Uncharacterized protein (ARL6IP1) in Cavia porcellus

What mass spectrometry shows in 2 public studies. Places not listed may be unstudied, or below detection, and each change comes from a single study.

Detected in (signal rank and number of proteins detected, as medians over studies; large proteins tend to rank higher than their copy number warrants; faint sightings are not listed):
• retina: rank 2100 of 6600 (1 study)
• choroid: rank 3000 of 6700 (1 study)
• sclera: rank 3800 of 6100 (1 study)

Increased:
• left ventricle free wall of guinea pig hearts | aortic constriction plus isoproterenol heart failure vs sham control | 1.7x (n=4)